# Caenorhabditis elegans htp-1 – HORMA domain-containing protein

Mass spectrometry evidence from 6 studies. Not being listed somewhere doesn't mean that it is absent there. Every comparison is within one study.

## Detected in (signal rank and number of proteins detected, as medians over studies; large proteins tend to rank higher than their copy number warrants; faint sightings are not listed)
  gonad [#870 of 2500 (1 study)]
  adult worm [#1200 of 1900 (1 study)]
  whole body [#2900 of 5100 (2 studies, 2700 to 3100)]
  whole animal [#3300 of 5500 (2 studies, 2900 to 3700)]

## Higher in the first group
  adult day 10 vs adult day 5, in single whole adult Caenorhabditis elegans worms: 2.8× (n=10)

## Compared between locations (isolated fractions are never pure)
  gonad vs intestine, single-worm tissue, in Caenorhabditis elegans: quantified only in gonad, 1 worm (n=6)
  gonad vs intestine, tissue pooled from five worms, in Caenorhabditis elegans: quantified only in gonad, 5 worms (n=4)